# Whole-cell proteome of wild-type Burkholderia cenocepacia K56-2 grown in LB (rows 1–258 of 2583)

Burkholderia cenocepacia is an opportunistic pathogen of people with cystic fibrosis. K56-2 is a widely used clinical strain. Here wild-type cells from overnight LB cultures were lysed whole and their proteins measured by label-free mass spectrometry. This strain attaches a trisaccharide to many exported proteins through O-linked glycosylation.

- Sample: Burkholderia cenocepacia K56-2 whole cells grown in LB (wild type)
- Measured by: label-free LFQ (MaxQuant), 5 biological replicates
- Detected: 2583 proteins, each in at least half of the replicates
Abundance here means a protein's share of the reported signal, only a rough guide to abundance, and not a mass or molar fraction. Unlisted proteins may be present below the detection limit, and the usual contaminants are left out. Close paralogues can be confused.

rank	symbol	accession	name	share (%)
1	groEL	B4ECT7	Chaperonin GroEL	4.5
2	tufA1	B4E5A5	Elongation factor Tu	3.1
3	BCAL2013	B4EC20	Alkyl hydroperoxide reductase C	2.5
4	hupA	B4E7A4	DNA-binding protein HU-alpha	1.1
5	mdh	B4EFB0	Malate dehydrogenase	1.1
6	BCAM1931	B4EMR4	Porin	0.98
7	fusA	B4E5B7	Elongation factor G	0.96
8	BCAS0208	B4EPX4	Acyl-CoA dehydrogenase	0.95
9	groES	B4ECT8	Co-chaperonin GroES	0.87
10	citB	B4EFA6	Aconitate hydratase	0.86
11	BCAM2468	B4EIN4	Aldehyde dehydrogenase family protein	0.82
12	atpD	B4EEY9	ATP synthase subunit beta	0.82
13	BCAM1012	B4EFM0	Histone-like protein	0.79
14	atpA	B4EEY7	ATP synthase subunit alpha	0.76
15	aidA	B4EQ59	Nematocidal protein AidA	0.75
16	dnaK	B4EDZ2	Chaperone protein DnaK	0.72
17	ompA	B4EB48	OmpA family protein	0.67
18	BCAL1796	B4E9X7	Saccharopine dehydrogenase	0.63
19	phbA	B4EAG1	Acetyl-CoA acetyltransferase	0.6
20	BCAS0209	B4EPX5	3-oxoacyl-[acyl-carrier-protein] synthase	0.59
21	sodB	B4E9F6	Superoxide dismutase	0.58
22	BCAS0206	B4EPX2	Methyltransferase family protein	0.57
23	gltA	B4EFB7	Citrate synthase	0.57
24	rpsA	B4EB40	30S ribosomal protein S1	0.55
25	katG1	B4EE21	Catalase-peroxidase 1	0.55
26	rplL	B4E5B1	Large ribosomal subunit protein bL12	0.54
27	rpoB	B4E5B2	DNA-directed RNA polymerase subunit beta	0.54
28	rpoC	B4E5B3	DNA-directed RNA polymerase subunit beta'	0.51
29	gltI	B4EEU6	Periplasmic glutamate/aspartate-binding protein	0.45
30	EPZ87311.1	EPZ87311.1		0.43
31	BCAL3008	B4EBP2	Outer membrane porin protein	0.43
32	sucA	B4E7L9	2-oxoglutarate dehydrogenase E1 component	0.42
33	BCAL1657	B4E8T0	Ribose transport system, substrate-binding protein	0.42
34	gapA	B4EEX6	Glyceraldehyde-3-phosphate dehydrogenase	0.4
35	tig	B4EBM4	Trigger factor	0.39
36	gnd	B4EF86	6-phosphogluconate dehydrogenase, decarboxylating	0.39
37	BCAL3359	B4EEU7	Glutamate dehydrogenase	0.39
38	BCAL2956	B4EB46	Exported protein	0.39
39	rplF	B4E5D5	Large ribosomal subunit protein uL6	0.37
40	paaZ	B4E7B9	Phenylacetic acid degradation oxidoreductase	0.37
41	BCAS0217	B4EPY3	Uncharacterized protein	0.37
42	etfA	B4EAP2	Electron transfer flavoprotein subunit alpha	0.37
43	sucC	B4EBY6	Succinate--CoA ligase [ADP-forming] subunit beta	0.37
44	rplA	B4E5A9	Large ribosomal subunit protein uL1	0.36
45	tsf	B4ECN0	Elongation factor Ts	0.35
46	clpB	B4EB05	Chaperone protein ClpB	0.34
47	rpoA	B4E5E6	DNA-directed RNA polymerase subunit alpha	0.34
48	rplB	B4E5C3	Large ribosomal subunit protein uL2	0.33
49	rpsB	B4ECN1	Small ribosomal subunit protein uS2	0.33
50	BCAM2251	B4EGW5	Amino acid solute binding component of ABC transporter	0.33
51	zmpA	B4ENF7	Neutral metalloproteinase	0.32
52	mmsA	B4EGC6	methylmalonate-semialdehyde dehydrogenase (CoA acylating)	0.32
53	eno	B4EDA1	Enolase	0.31
54	BCAL1663	B4E8T6	PrkA family serine protein kinase	0.3
55	rplJ	B4E5B0	Large ribosomal subunit protein uL10	0.3
56	BCAL3192	B4ECY3	Oxidoreductase	0.3
57	htpG	B4E6G8	Chaperone protein HtpG	0.29
58	rpsC	B4E5C6	Small ribosomal subunit protein uS3	0.29
59	pnp	B4E5M6	Polyribonucleotide nucleotidyltransferase	0.28
60	dppA	B4E8I7	Periplasmic dipeptide transport protein	0.28
61	sdhA	B4EFB4	Succinate dehydrogenase flavoprotein subunit	0.28
62	ahpD	B4EC21	Alkyl hydroperoxide reductase AhpD	0.28
63	rplC	B4E5C0	Large ribosomal subunit protein uL3	0.28
64	metK	B4E800	S-adenosylmethionine synthase	0.28
65	BCAL3429	B4E5V9	Ribonucleoside-diphosphate reductase	0.28
66	malE	B4EBS5	Probable sugar-binding periplasmic protein	0.27
67	BCAL1610	B4E8A5	Periplasmic cystine-binding protein	0.27
68	pal	B4EDC1	Peptidoglycan-associated lipoprotein	0.27
69	BCAS0060	B4EPH7	Extracellular amino acid-binding protein	0.27
70	BCAL2736	B4E909	Isocitrate dehydrogenase [NADP]	0.26
71	tpx	B4E5V4	Thiol peroxidase	0.26
72	BCAM2561	B4EJR0	4-aminobutyrate aminotransferase	0.26
73	rplE	B4E5D2	Large ribosomal subunit protein uL5	0.26
74	BCAL3310	B4EE31	Exported protein	0.26
75	prpC	B4EKX1	Citrate synthase	0.26
76	tktA	B4EEX7	Transketolase	0.25
77	BCAL2645	B4E8D9	OmpA family membrane protein	0.25
78	hctB	B4E5V7	Histone H1-like protein	0.25
79	ahcY	B4EE70	Adenosylhomocysteinase	0.25
80	BCAM2433	B4EIJ9	Isovaleryl-CoA dehydrogenase, mitochondrial	0.24
81	bkdB	B4EEF1	Dihydrolipoamide acetyltransferase component of pyruvate dehydrogenase complex	0.24
82	rplO	B4E5D9	Large ribosomal subunit protein uL15	0.23
83	acoD	B4EF17	Acetaldehyde dehydrogenase	0.23
84	rpsD	B4E5E5	Small ribosomal subunit protein uS4	0.23
85	BCAM0578	B4EKM3	Hydantoinase/oxoprolinase family protein	0.23
86	etfB	B4EAP3	Electron transfer flavoprotein subunit beta	0.23
87	BCAL0343	B4E6R5	Type VI secretion system protein TssD	0.22
88	rpsE	B4E5D7	Small ribosomal subunit protein uS5	0.22
89	EPZ85766.1	EPZ85766.1		0.22
90	rpsG	B4E5B6	Small ribosomal subunit protein uS7	0.22
91	rplI	B4EBH0	Large ribosomal subunit protein bL9	0.21
92	pstS	B4E5F7	Phosphate-binding protein PstS	0.21
93	BCAM1542	B4EJN2	Aldehyde dehydrogenase	0.21
94	ilvC	B4E5N5	Ketol-acid reductoisomerase (NADP(+))	0.21
95	sucB	B4E7M0	Dihydrolipoyllysine-residue succinyltransferase component of 2-oxoglutarate dehydrogenase complex	0.21
96	BCAL2735	B4E908	Isocitrate dehydrogenase [NADP]	0.21
97	atpH	B4EEY6	ATP synthase subunit delta	0.21
98	rplY	B4EAR2	Large ribosomal subunit protein bL25	0.21
99	BCAS0737	B4EPC5	Acetyl-CoA acetyltransferase	0.21
100	rplD	B4E5C1	Large ribosomal subunit protein uL4	0.21
101	BCAL1092	B4ED28	ABC transporter extracellular solute-binding protein	0.2
102	paaF	B4E7C0	enoyl-CoA hydratase	0.2
103	odhL	B4E7M1	Dihydrolipoyl dehydrogenase	0.2
104	lon	B4EBM1	Lon protease	0.2
105	carB	B4EEJ9	Carbamoyl phosphate synthase large chain	0.2
106	infB	B4E7L1	Translation initiation factor IF-2	0.2
107	BCAM0050	B4EG36	Universal stress-related protein	0.19
108	ndk	B4EAX2	Nucleoside diphosphate kinase	0.19
109	potF	B4EAC3	Putrescine-binding periplasmic protein	0.19
110	rpsI	B4EET5	Small ribosomal subunit protein uS9	0.19
111	BCAM2430	B4EIJ6	Biotin carboxylase	0.19
112	BCAS0211	B4EPX7	Pyridoxal-dependent decarboxylase	0.19
113	rpsH	B4E5D4	Small ribosomal subunit protein uS8	0.19
114	BCAS0207	B4EPX3	citrate synthase (unknown stereospecificity)	0.18
115	tal	B4E6F9	Transaldolase	0.18
116	BCAM1293	B4EHT3	Glutathione-binding protein GsiB	0.18
117	ppsA	B4EC81	Phosphoenolpyruvate synthase	0.18
118	BCAL2732	B4E905	Cold shock-like protein CspA	0.18
119	acpP1	B4EAI3	Acyl carrier protein	0.18
120	rpsJ	B4E5B9	Small ribosomal subunit protein uS10	0.18
121	BCAS0210	B4EPX6	AMP-binding enzyme	0.17
122	rplR	B4E5D6	Large ribosomal subunit protein uL18	0.17
123	argG	B4EM48	Argininosuccinate synthase	0.17
124	acoE	B4EEM3	Acetyl-coenzyme A synthetase	0.17
125	rplU	B4E5X2	Large ribosomal subunit protein bL21	0.17
126	lpdV	B4EEF2	Dihydrolipoyl dehydrogenase	0.17
127	mmsB	B4EGC5	3-hydroxyisobutyrate dehydrogenase	0.17
128	aspS	B4EBD1	Aspartate--tRNA(Asp/Asn) ligase	0.17
129	rplN	B4E5D0	Large ribosomal subunit protein uL14	0.17
130	ppiB	B4ED76	Peptidyl-prolyl cis-trans isomerase	0.17
131	BCAL2338	B4E5L6	NADH-quinone oxidoreductase	0.16
132	rplQ	B4E5E7	Large ribosomal subunit protein bL17	0.16
133	atpF	B4EEY5	ATP synthase subunit b	0.16
134	nusA	B4E7L0	Transcription termination/antitermination protein NusA	0.16
135	BCAL0812	B4EAS3	Ribosome hibernation promoting factor	0.16
136	BCAM2432	B4EIJ8	Biotin-dependent carboxyl transferase	0.16
137	cbbA	B4EA23	Fructose-1,6-bisphosphate aldolase	0.15
138	sucD	B4EBY7	Succinate--CoA ligase [ADP-forming] subunit alpha	0.15
139	pgk	B4EA25	Phosphoglycerate kinase	0.15
140	rpsP	B4EAN6	Small ribosomal subunit protein bS16	0.15
141	phaP	B4EDT5	Phasin-like protein	0.15
142	BCAS0213	B4EPX9	Ferritin-like domain-containing protein	0.15
143	alaS	B4E6Y2	Alanine--tRNA ligase	0.15
144	ftsZ	B4E5Y7	Cell division protein FtsZ	0.15
145	BCAL2783	B4E9I2	Cyclopropane-fatty-acyl-phospholipid synthase	0.15
146	prpB	B4EKX2	2-methylisocitrate lyase	0.15
147	BCAL0462	B4E7V4	DNA topoisomerase	0.15
148	clpP	B4EBM3	ATP-dependent Clp protease proteolytic subunit	0.14
149	BCAL1952	B4EBI0	Potassium binding protein Kbp	0.14
150	BCAL0206	B4E591	Pyruvate ferredoxin/flavodoxin oxidoreductase	0.14
151	BCAM2195	B4EGC7	AMP-binding enzyme	0.14
152	bkdA1	B4EEE9	2-oxoisovalerate dehydrogenase subunit alpha	0.14
153	manB	B4ECD4	Phosphomannomutase	0.14
154	BCAM2431	B4EIJ7	Enoyl coenzyme A hydratase-like protein	0.14
155	bamA	B4ECM3	Outer membrane protein assembly factor BamA	0.14
156	pdhB	B4EDT7	Acetyltransferase component of pyruvate dehydrogenase complex	0.14
157	BCAL0749	B4EA74	Cytochrome c oxidase subunit 2	0.14
158	dnaN	B4E7D0	Beta sliding clamp	0.14
159	sdhB	B4EFB5	Succinate dehydrogenase iron-sulfur subunit	0.13
160	fumC	B4EAL6	Fumarate hydratase class II	0.13
161	scoA	B4E7H7	Succinyl-CoA:3-ketoacid-coenzyme A transferase subunit A	0.13
162	guaB	B4EC70	Inosine-5'-monophosphate dehydrogenase	0.13
163	rpsK	B4E5E4	Small ribosomal subunit protein uS11	0.13
164	BCAM0843	B4EMP5	Lipoprotein	0.13
165	clpA	B4E903	ATP-dependent Clp protease ATP-binding subunit	0.13
166	pcaF	B4E7B8	Beta-ketoadipyl CoA thiolase	0.13
167	minD	B4EBR0	Septum site-determining protein MinD	0.13
168	BCAM0948	B4EF93	TonB-dependent receptor	0.13
169	tyrB	B4EJ31	Aminotransferase	0.13
170	purH	B4EES4	Bifunctional purine biosynthesis protein PurH	0.13
171	secA	B4E5Y3	Protein translocase subunit SecA	0.13
172	BCAM0963	B4EFA8	Exported protein	0.12
173	BCAL0043	B4EF03	Extracellular ligand-binding protein	0.12
174	mucD1	B4EAH7	Probable periplasmic serine endoprotease DegP-like	0.12
175	fabF1	B4EAI2	3-oxoacyl-[acyl-carrier-protein] synthase 2	0.12
176	rplV	B4E5C5	Large ribosomal subunit protein uL22	0.12
177	glyA	B4ECY9	Serine hydroxymethyltransferase	0.12
178	grpE	B4EDZ4	Protein GrpE	0.12
179	BCAL3297	B4EE19	Ferritin DPS-family DNA binding protein	0.12
180	rpsO	B4E5M7	Small ribosomal subunit protein uS15	0.12
181	BCAL1065	B4ED01	Periplasmic solute-binding protein	0.12
182	BCAL0331	B4E6Q3	Stringent starvation protein A	0.12
183	maeB	B4EEY3	NADP-dependent malic enzyme	0.12
184	BCAL2213	B4EDU2	oligopeptidase A	0.12
185	pgi	B4EBL7	Glucose-6-phosphate isomerase	0.12
186	glnA	B4EDV3	Glutamine synthetase	0.12
187	BCAS0190	B4EPV7	H-NS family DNA-binding protein	0.11
188	catA1	B4EMK6	catechol 1,2-dioxygenase	0.11
189	trxA	B4EAY5	Thioredoxin	0.11
190	ppa	B4E8B6	Inorganic pyrophosphatase	0.11
191	BCAS0216	B4EPY2	Acyl carrier protein	0.11
192	afcA	B4EPY8	AMP-dependent synthetase	0.11
193	rho	B4EAY7	Transcription termination factor Rho	0.11
194	leuS	B4EEW1	Leucine--tRNA ligase	0.11
195	BCAL0049	B4EEZ8	Aminotransferase	0.11
196	rplW	B4E5C2	Large ribosomal subunit protein uL23	0.11
197	bfr	B4EEM7	Bacterioferritin	0.11
198	BCAL1829	B4EAC8	Outer membrane protein	0.11
199	astD	B4ECZ8	N-succinylglutamate 5-semialdehyde dehydrogenase	0.11
200	BCAM0844	B4EMP6	DUF883 domain-containing protein	0.11
201	galU	B4E713	UTP--glucose-1-phosphate uridylyltransferase	0.11
202	BCAL2447	B4E6H3	Endoribonuclease L-PSP family protein	0.11
203	BCAL0305	B4E628	Exported protein	0.11
204	rplM	B4EET6	Large ribosomal subunit protein uL13	0.11
205	gabD	B4EJR1	Succinate-semialdehyde dehydrogenase [NADP+]	0.11
206	pheT	B4E7J0	Phenylalanine--tRNA ligase beta subunit	0.11
207	rpmE2	B4EAZ1	Large ribosomal subunit protein bL31B	0.11
208	BCAL0704	B4E9Q4	serine-type D-Ala-D-Ala carboxypeptidase	0.1
209	BCAM1398	B4EIH4	Porin	0.1
210	BCAL3191	B4ECY2	glutaryl-CoA dehydrogenase (ETF)	0.1
211	acnA	B4EKX0	aconitate hydratase	0.1
212	BCAM2192	B4EGC4	Enoyl-CoA hydratase/isomerase family protein	0.1
213	BCAL0342	B4E6R4	Type VI secretion system protein TssC	0.1
214	bkdA2	B4EEF0	3-methyl-2-oxobutanoate dehydrogenase (2-methylpropanoyl-transferring)	0.1
215	argT	B4EKA4	Periplasmic lysine-arginine-ornithine-binding protein	0.1
216	rpmA	B4E5X1	Large ribosomal subunit protein bL27	0.1
217	rpsF	B4EBH3	Small ribosomal subunit protein bS6	0.1
218	BCAL2993	B4EB93	Aminopeptidase N	0.1
219	ask	B4ED69	Aspartokinase	0.099
220	rplS	B4EAN3	Large ribosomal subunit protein bL19	0.098
221	rpsR	B4EBH1	Small ribosomal subunit protein bS18	0.098
222	BCAL0051	B4EF00	Periplasmic solute-binding protein	0.098
223	adk	B4E9G1	Adenylate kinase	0.097
224	BCAM0042	B4EG28	Aldo/keto reductase	0.097
225	BCAS0212	B4EPX8	Uncharacterized protein	0.097
226	BCAL2287	B4EEM6	Fumarate hydratase class I	0.097
227	BCAL0366	B4E6T8	Nitroreductase family protein	0.096
228	purA	B4EAH2	Adenylosuccinate synthetase	0.096
229	clpX	B4EBM2	ATP-dependent Clp protease ATP-binding subunit ClpX	0.095
230	purM	B4EDH7	Phosphoribosylformylglycinamidine cyclo-ligase	0.095
231	hppD	B4E593	4-hydroxyphenylpyruvic acid dioxygenase	0.094
232	dapD	B4ECP1	2,3,4,5-tetrahydropyridine-2,6-dicarboxylate N-succinyltransferase	0.094
233	dapA	B4ED89	4-hydroxy-tetrahydrodipicolinate synthase	0.094
234	serS	B4EBR4	Serine--tRNA ligase	0.094
235	ftsH	B4E5F4	ATP-dependent zinc metalloprotease FtsH	0.094
236	rpsL	B4E5B5	Small ribosomal subunit protein uS12	0.094
237	BCAL0738	B4EA63	C-terminal processing protease-3	0.093
238	paaE	B4E598	Phenylacetic acid degradation NADH oxidoreductase PaaE	0.093
239	BCAM0022	B4EG08	D-beta-hydroxybutyrate dehydrogenase	0.093
240	pepA	B4E8G9	Probable cytosol aminopeptidase	0.093
241	BCAM0818	B4EMM0	Aldehyde dehydrogenase	0.092
242	BCAS0738	B4EPC6	Short-chain dehydrogenase family protein	0.092
243	BCAM0502	B4EK05	2-oxoadipate dioxygenase/decarboxylase	0.091
244	hisS	B4EAW8	Histidine--tRNA ligase	0.091
245	rpsN	B4E5D3	Small ribosomal subunit protein uS14	0.091
246	tyrZ	B4EET2	Tyrosine--tRNA ligase	0.09
247	recA	B4EBY3	Protein RecA	0.09
248	BCAL0690	B4E9P0	Ferritin	0.09
249	ppiA	B4ED75	Peptidyl-prolyl cis-trans isomerase	0.09
250	rplK	B4E5A8	Large ribosomal subunit protein uL11	0.089
251	BCAL1985	B4EBL2	peptidylprolyl isomerase	0.089
252	rpsM	B4E5E3	Small ribosomal subunit protein uS13	0.089
253	BCAL2669	B4E8G2	Exported protein	0.089
254	EPZ85928.1	EPZ85928.1		0.088
255	rplX	B4E5D1	Large ribosomal subunit protein uL24	0.088
256	BCAL2207	B4EDT6	Dihydrolipoyl dehydrogenase	0.087
257	tolB	B4EDC0	Tol-Pal system protein TolB	0.087
258	adhA	B4EK33	alcohol dehydrogenase	0.087

Chaperones (GroEL, GroES, DnaK), elongation factors Tu and G, and the peroxide scavenger AhpC lead the list, as is usual for a growing bacterium. Tricarboxylic acid cycle enzymes, ATP synthase subunits, porins and the histone-like protein HU are also among the most abundant. The nematocidal protein AidA and the metalloprotease ZmpA rank high, consistent with a stationary-phase culture in which quorum-sensing-controlled genes are active.